# Proteins of decellularized matrix made by human colorectal cancer-associated fibroblasts in 3D culture (vehicle control) (rows 1–162 of 2933)

Colorectal cancer-associated fibroblasts were grown in three-dimensional culture under DMSO, the vehicle control for the MEK1/2 inhibitor trametinib, so that they deposited their own extracellular matrix. The cells were then stripped away, and the matrix left behind was digested and analysed by label-free data-independent acquisition mass spectrometry. This matrix is the scaffold that CAFs build around tumours and that influences cancer cell invasion.

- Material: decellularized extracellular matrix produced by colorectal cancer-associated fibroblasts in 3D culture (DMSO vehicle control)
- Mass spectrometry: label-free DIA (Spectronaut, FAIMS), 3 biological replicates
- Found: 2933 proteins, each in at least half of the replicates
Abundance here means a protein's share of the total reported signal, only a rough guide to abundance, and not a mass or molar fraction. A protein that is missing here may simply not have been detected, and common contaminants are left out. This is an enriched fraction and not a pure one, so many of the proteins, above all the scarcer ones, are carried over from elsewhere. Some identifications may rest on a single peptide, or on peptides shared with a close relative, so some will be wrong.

FN1 (Fibronectin) [P02751]: 110000 ppm, known location: secreted and extracellular space; EMILIN1 (EMILIN-1) [Q9Y6C2]: 86000 ppm, known location: secreted and extracellular space; TGM2 (Protein-glutamine gamma-glutamyltransferase 2) [P21980]: 84000 ppm, known location: cytoplasm and cytosol; H2AZ1/H2AZ2 (Histone H2A.Z) [P0C0S5]: 54000 ppm, known location: nucleus and chromosome; COL6A3 (Collagen alpha-3(VI) chain) [P12111]: 34000 ppm, known location: secreted and extracellular space; COL6A1 (Collagen alpha-1(VI) chain) [P12109]: 23000 ppm, known location: secreted and extracellular space; TNC (Tenascin) [P24821]: 20000 ppm, known location: secreted and extracellular space; H4C1 (Histone H4) [P62805]: 18000 ppm, known location: nucleus and chromosome; COL18A1 (Collagen alpha-1(XVIII) chain) [P39060]: 17000 ppm, known location: secreted and extracellular space; H3C1 (Histone H3.1) [P68431]: 16000 ppm, known location: nucleus and chromosome; STOM (Stomatin) [P27105]: 13000 ppm, known location: cell membrane and cytoplasm; COL6A2 (Collagen alpha-2(VI) chain) [P12110]: 12000 ppm, known location: secreted and extracellular space; COL1A2 (Collagen alpha-2(I) chain) [P08123]: 11000 ppm, known location: secreted and extracellular space; H2BC11/H2BC17/H2BC3/… (Histone H2B type 1-J) [P06899]: 11000 ppm, known location: nucleus and chromosome; HSPG2 (Basement membrane-specific heparan sulfate proteoglycan core protein) [P98160]: 11000 ppm, known location: secreted and extracellular space; MYH9 (Myosin-9) [P35579]: 10000 ppm, known location: cytoplasm and cytoskeleton; VIM (Vimentin) [P08670]: 9900 ppm, known location: cytoplasm and cytoskeleton; RPS18 (Small ribosomal subunit protein uS13) [P62269]: 8400 ppm, known location: cytoplasm; TGFBI (Transforming growth factor-beta-induced protein ig-h3) [Q15582]: 8100 ppm, known location: secreted and extracellular space; VDAC2 (Non-selective voltage-gated ion channel VDAC2) [P45880]: 7900 ppm, known location: mitochondrion and membrane; THSD4 (Thrombospondin type-1 domain-containing protein 4) [Q6ZMP0]: 6700 ppm, known location: secreted and extracellular space; RPL6 (Large ribosomal subunit protein eL6) [Q02878]: 6500 ppm, known location: cytoplasm and cytosol; FBN1 (Fibrillin-1) [P35555]: 6000 ppm, known location: secreted and extracellular space; RBMX (RNA-binding motif protein, X chromosome) [P38159]: 5700 ppm, known location: nucleus; EFEMP2 (EGF-containing fibulin-like extracellular matrix protein 2) [O95967]: 5600 ppm, known location: secreted and extracellular space; ADAMTSL4 (ADAMTS-like protein 4) [Q6UY14]: 5100 ppm, known location: secreted and extracellular space; FBN2 (Fibrillin-2) [P35556]: 5100 ppm, known location: secreted and extracellular space.
PKM (Pyruvate kinase PKM) [P14618]: 4900 ppm, known location: cytoplasm and nucleus; RPL13 (Large ribosomal subunit protein eL13) [P26373]: 4600 ppm, known location: cytoplasm; COL1A1 (Collagen alpha-1(I) chain) [P02452]: 4000 ppm, known location: secreted and extracellular space; H2BC13 (Histone H2B type 1-L) [Q99880]: 3800 ppm, known location: nucleus and chromosome; NID1 (Nidogen-1) [P14543]: 3600 ppm, known location: secreted and extracellular space; RPL8 (Large ribosomal subunit protein uL2) [P62917]: 3600 ppm, known location: cytoplasm; RPL15 (Large ribosomal subunit protein eL15) [P61313]: 3600 ppm, known location: cytoplasm; FBLN1 (Fibulin-1) [P23142]: 3600 ppm, known location: secreted and extracellular space; NT5E (5'-nucleotidase) [P21589]: 3500 ppm, known location: cell membrane; RPS4X (Small ribosomal subunit protein eS4, X isoform) [P62701]: 3500 ppm, known location: cytoplasm and nucleus; ACTG1 (Actin, cytoplasmic 2) [P63261]: 3400 ppm, known location: cytoplasm and cytoskeleton; LTBP1 (Latent-transforming growth factor beta-binding protein 1) [Q14766]: 3300 ppm, known location: secreted and extracellular space; COL12A1 (Collagen alpha-1(XII) chain) [Q99715]: 3200 ppm, known location: secreted and extracellular space; H2AC4/H2AC25/H2AC6 (Histone H2A type 1-B/E) [P04908]: 3200 ppm, known location: nucleus and chromosome; RPL35A (Large ribosomal subunit protein eL33) [P18077]: 3200 ppm, known location: cytoplasm; RPS9 (Small ribosomal subunit protein uS4) [P46781]: 3100 ppm, known location: cytoplasm and nucleus; LAMA5 (Laminin subunit alpha-5) [O15230]: 3000 ppm, known location: secreted and extracellular space; RPL24 (Large ribosomal subunit protein eL24) [P83731]: 2800 ppm, known location: cytoplasm; FLOT1 (Flotillin-1) [O75955]: 2600 ppm, known location: cell membrane and endosome; TUBB4B (Tubulin beta-4B chain) [P68371]: 2600 ppm, known location: cytoplasm and cytoskeleton; SLC25A6 (ADP/ATP translocase 3) [P12236]: 2600 ppm, known location: mitochondrion and membrane; NONO (Non-POU domain-containing octamer-binding protein) [Q15233]: 2300 ppm, known location: nucleus and nucleolus; TUBA1B (Tubulin alpha-1B chain) [P68363]: 2300 ppm, known location: cytoplasm and cytoskeleton; RPL27A (Large ribosomal subunit protein uL15) [P46776]: 2300 ppm, known location: cytoplasm; RPS13 (Small ribosomal subunit protein uS15) [P62277]: 2300 ppm, known location: cytoplasm and nucleus; PLEC (Plectin) [Q15149]: 2200 ppm, known location: cytoplasm and cytoskeleton; LAMC1 (Laminin subunit gamma-1) [P11047]: 2200 ppm, known location: secreted and extracellular space.
RPS3 (Small ribosomal subunit protein uS3) [P23396]: 2200 ppm, known location: cytoplasm and nucleus; H1-3 (Histone H1.3) [P16402]: 2100 ppm, known location: nucleus and chromosome; MRPL13 (Large ribosomal subunit protein uL13m) [Q9BYD1]: 2100 ppm, known location: mitochondrion; RPL36 (Large ribosomal subunit protein eL36) [Q9Y3U8]: 2100 ppm, known location: cytoplasm and cytosol; RPL7 (Large ribosomal subunit protein uL30) [P18124]: 2000 ppm, known location: cytoplasm; RPS16 (Small ribosomal subunit protein uS9) [P62249]: 2000 ppm, known location: cytoplasm and nucleus; RPS8 (Small ribosomal subunit protein eS8) [P62241]: 2000 ppm, known location: cytoplasm and membrane; LAMA3 (Laminin subunit alpha-3) [Q16787]: 2000 ppm, known location: secreted and extracellular space; RPL10 (Large ribosomal subunit protein uL16) [P27635]: 2000 ppm, known location: cytoplasm; COL5A2 (Collagen alpha-2(V) chain) [P05997]: 1900 ppm, known location: secreted and extracellular space; MATN2 (Matrilin-2) [O00339]: 1900 ppm, known location: secreted; HSPB1 (Heat shock protein beta-1) [P04792]: 1900 ppm, known location: cytoplasm and nucleus; NID2 (Nidogen-2) [Q14112]: 1900 ppm, known location: secreted and extracellular space; COL14A1 (Collagen alpha-1(XIV) chain) [Q05707]: 1900 ppm, known location: secreted and extracellular space; LTBP4 (Latent-transforming growth factor beta-binding protein 4) [Q8N2S1]: 1900 ppm, known location: secreted and extracellular space; RPL4 (Large ribosomal subunit protein uL4) [P36578]: 1900 ppm, known location: cytoplasm; COL4A2 (Collagen alpha-2(IV) chain) [P08572]: 1800 ppm, known location: secreted and extracellular space; HNRNPM (Heterogeneous nuclear ribonucleoprotein M) [P52272]: 1800 ppm, known location: nucleus and nucleolus; HNRNPU (Heterogeneous nuclear ribonucleoprotein U) [Q00839]: 1800 ppm, known location: nucleus and chromosome; UBR4 (E3 ubiquitin-protein ligase UBR4) [Q5T4S7]: 1800 ppm, known location: cytoplasm and cytoskeleton; LAMB1 (Laminin subunit beta-1) [P07942]: 1800 ppm, known location: secreted and extracellular space; RPF2 (Ribosome production factor 2 homolog) [Q9H7B2]: 1800 ppm, known location: nucleus and nucleolus; LMNA (Prelamin-A/C) [P02545]: 1700 ppm, known location: nucleus and nucleoplasm; VDAC1 (Non-selective voltage-gated ion channel VDAC1) [P21796]: 1700 ppm, known location: mitochondrion and cell membrane; HNRNPA2B1 (Heterogeneous nuclear ribonucleoproteins A2/B1) [P22626]: 1700 ppm, known location: nucleus and nucleoplasm; RPS11 (Small ribosomal subunit protein uS17) [P62280]: 1700 ppm, known location: cytoplasm and nucleus; COL3A1 (Collagen alpha-1(III) chain) [P02461]: 1600 ppm, known location: secreted and extracellular space.
RPS15A (Small ribosomal subunit protein uS8) [P62244]: 1600 ppm, known location: cytoplasm and nucleus; RPL27 (Large ribosomal subunit protein eL27) [P61353]: 1600 ppm, known location: cytoplasm and cytosol; MYADM (Myeloid-associated differentiation marker) [Q96S97]: 1600 ppm, known location: membrane; AGRN (Agrin) [O00468]: 1500 ppm, known location: secreted and extracellular space; EEF1A1/EEF1A1P5 (Elongation factor 1-alpha 1) [P68104]: 1500 ppm, known location: cytoplasm and nucleus; MTCH2 (Mitochondrial carrier homolog 2) [Q9Y6C9]: 1500 ppm, known location: mitochondrion; RPS6 (Small ribosomal subunit protein eS6) [P62753]: 1500 ppm, known location: cytoplasm and nucleus; RPL31 (Large ribosomal subunit protein eL31) [P62899]: 1400 ppm, known location: cytoplasm; RPS14 (Small ribosomal subunit protein uS11) [P62263]: 1400 ppm, known location: cytoplasm and nucleus; RPS27L (Ribosomal protein eS27-like) [Q71UM5]: 1400 ppm; TNXB (Tenascin-X) [P22105]: 1400 ppm, known location: secreted and extracellular space; RPL14 (Large ribosomal subunit protein eL14) [P50914]: 1300 ppm, known location: cytoplasm; THY1 (Thy-1 membrane glycoprotein) [P04216]: 1300 ppm, known location: cell membrane; LAMA4 (Laminin subunit alpha-4) [Q16363]: 1300 ppm, known location: secreted and extracellular space; LGALS1 (Galectin-1) [P09382]: 1300 ppm, known location: secreted and extracellular space; MVP (Major vault protein) [Q14764]: 1200 ppm, known location: cytoplasm and nucleus; SSBP1 (Single-stranded DNA-binding protein, mitochondrial) [Q04837]: 1200 ppm, known location: mitochondrion; RPS4Y1 (Small ribosomal subunit protein eS4, Y isoform 1) [P22090]: 1200 ppm; MYO1C (Unconventional myosin-Ic) [O00159]: 1200 ppm, known location: cytoplasm and nucleus; GANAB (Neutral alpha-glucosidase AB) [Q14697]: 1200 ppm, known location: endoplasmic reticulum and Golgi; PRKDC (DNA-dependent protein kinase catalytic subunit) [P78527]: 1200 ppm, known location: nucleus and nucleolus; HP1BP3 (Heterochromatin protein 1-binding protein 3) [Q5SSJ5]: 1100 ppm, known location: nucleus and chromosome; MYH10 (Myosin-10) [P35580]: 1100 ppm, known location: cell projection and lamellipodium; ECM1 (Extracellular matrix protein 1) [Q16610]: 1100 ppm, known location: secreted and extracellular space; ATAD3A (ATPase family AAA domain-containing protein 3A) [Q9NVI7]: 1100 ppm, known location: mitochondrion; PLEKHA5 (Pleckstrin homology domain-containing family A member 5) [Q9HAU0]: 1100 ppm, known location: cytoplasm; RPL36A (Large ribosomal subunit protein eL42) [P83881]: 1100 ppm, known location: cytoplasm.
RPL7A (Large ribosomal subunit protein eL8) [P62424]: 1000 ppm, known location: cytoplasm; CAV1 (Caveolin-1) [Q03135]: 1000 ppm, known location: Golgi and cell membrane; RBM14 (RNA-binding protein 14) [Q96PK6]: 1000 ppm, known location: nucleus and nucleolus; TUFM (Elongation factor Tu, mitochondrial) [P49411]: 1000 ppm, known location: mitochondrion; RPL18 (Large ribosomal subunit protein eL18) [Q07020]: 990 ppm, known location: cytoplasm and cytosol; COL4A1 (Collagen alpha-1(IV) chain) [P02462]: 980 ppm, known location: secreted and extracellular space; DDX5 (Probable ATP-dependent RNA helicase DDX5) [P17844]: 930 ppm, known location: nucleus and nucleolus; LRRC17 (Leucine-rich repeat-containing protein 17) [Q8N6Y2]: 930 ppm, known location: secreted and extracellular space; IMMT (MICOS complex subunit MIC60) [Q16891]: 920 ppm, known location: mitochondrion; SAMM50 (Sorting and assembly machinery component 50 homolog) [Q9Y512]: 920 ppm, known location: mitochondrion and cytoplasm; RPL35 (Large ribosomal subunit protein uL29) [P42766]: 840 ppm, known location: cytoplasm; RPS3A (Small ribosomal subunit protein eS1) [P61247]: 830 ppm, known location: cytoplasm and nucleus; TMEM43 (Transmembrane protein 43) [Q9BTV4]: 820 ppm, known location: endoplasmic reticulum and nucleus; COL2A1 (Collagen alpha-1(II) chain) [P02458]: 810 ppm, known location: secreted and extracellular space; CACNA2D1 (Voltage-dependent calcium channel subunit alpha-2/delta-1) [P54289]: 800 ppm, known location: membrane and cell membrane; RPL28 (Large ribosomal subunit protein eL28) [P46779]: 800 ppm, known location: cytoplasm; HADHB (Trifunctional enzyme subunit beta, mitochondrial) [P55084]: 800 ppm, known location: mitochondrion and endoplasmic reticulum; SRSF3 (Serine/arginine-rich splicing factor 3) [P84103]: 800 ppm, known location: nucleus and cytoplasm; COPA (Coatomer subunit alpha) [P53621]: 790 ppm, known location: cytoplasm and Golgi; CD44 (CD44 antigen) [P16070]: 790 ppm, known location: cell membrane and cell projection; COL5A1 (Collagen alpha-1(V) chain) [P20908]: 790 ppm, known location: secreted and extracellular space; TUBB3 (Tubulin beta-3 chain) [Q13509]: 780 ppm, known location: cytoplasm and cytoskeleton; RPS10 (Small ribosomal subunit protein eS10) [P46783]: 780 ppm, known location: cytoplasm and nucleus; RPS27A (Ubiquitin-ribosomal protein eS31 fusion protein) [P62979]: 780 ppm, known location: cytoplasm and nucleus; RPS7 (Small ribosomal subunit protein eS7) [P62081]: 750 ppm, known location: cytoplasm and cytoskeleton; RPL5 (Large ribosomal subunit protein uL18) [P46777]: 750 ppm, known location: cytoplasm and nucleus; COL16A1 (Collagen alpha-1(XVI) chain) [Q07092]: 740 ppm, known location: secreted and extracellular space.
RPS2 (Small ribosomal subunit protein uS5) [P15880]: 730 ppm, known location: cytoplasm and nucleus; LTBP2 (Latent-transforming growth factor beta-binding protein 2) [Q14767]: 720 ppm, known location: secreted and extracellular space; FLOT2 (Flotillin-2) [Q14254]: 720 ppm, known location: cell membrane and membrane; COL11A1 (Collagen alpha-1(XI) chain) [P12107]: 710 ppm, known location: secreted and extracellular space; DDX17 (Probable ATP-dependent RNA helicase DDX17) [Q92841]: 710 ppm, known location: nucleus and nucleolus; ADAMTS1 (A disintegrin and metalloproteinase with thrombospondin motifs 1) [Q9UHI8]: 700 ppm, known location: secreted and extracellular space; RPS20 (Small ribosomal subunit protein uS10) [P60866]: 700 ppm, known location: cytoplasm; ATP5F1A (ATP synthase F(1) complex subunit alpha, mitochondrial) [P25705]: 700 ppm, known location: mitochondrion and cell membrane; CAVIN3 (Caveolae-associated protein 3) [Q969G5]: 660 ppm, known location: cytoplasm and membrane; RPL18A (Large ribosomal subunit protein eL20) [Q02543]: 650 ppm, known location: cytoplasm; GNB2 (Guanine nucleotide-binding protein G(I)/G(S)/G(T) subunit beta-2) [P62879]: 630 ppm, known location: cytoplasm and perinuclear region; FGL2 (Fibroleukin) [Q14314]: 620 ppm, known location: secreted; MAMDC2 (MAM domain-containing protein 2) [Q7Z304]: 620 ppm, known location: secreted and extracellular space; RPN1 (Dolichyl-diphosphooligosaccharide--protein glycosyltransferase subunit 1) [P04843]: 610 ppm, known location: endoplasmic reticulum and melanosome; RPS5 (Small ribosomal subunit protein uS7) [P46782]: 600 ppm, known location: cytoplasm and nucleus; RPL10A (Large ribosomal subunit protein uL1) [P62906]: 600 ppm, known location: cytoplasm; LDHA (L-lactate dehydrogenase A chain) [P00338]: 590 ppm, known location: cytoplasm; SQOR (Sulfide:quinone oxidoreductase, mitochondrial) [Q9Y6N5]: 580 ppm, known location: mitochondrion; LMNB1 (Lamin-B1) [P20700]: 570 ppm, known location: nucleus; RPS25 (Small ribosomal subunit protein eS25) [P62851]: 570 ppm, known location: cytoplasm; RPL17 (Large ribosomal subunit protein uL22) [P18621]: 560 ppm, known location: cytoplasm; RPS29 (Small ribosomal subunit protein uS14) [P62273]: 560 ppm, known location: cytoplasm and cytosol; NES (Nestin) [P48681]: 560 ppm; RPL34 (Large ribosomal subunit protein eL34) [P49207]: 560 ppm, known location: cytoplasm and cytosol; EMD (Emerin) [P50402]: 560 ppm, known location: nucleus; RPL11 (Large ribosomal subunit protein uL5) [P62913]: 560 ppm, known location: nucleus and nucleolus; RAN (GTP-binding nuclear protein Ran) [P62826]: 560 ppm, known location: nucleus and cytoplasm.

Fibronectin, EMILIN-1, transglutaminase 2, type VI collagen chains, tenascin-C and perlecan head the list, typical of a fibroblast-derived provisional matrix. Histones, ribosomal proteins and cytoskeletal proteins also rank high, showing that decellularization left appreciable cellular debris, so intracellular proteins here should not be read as matrix components.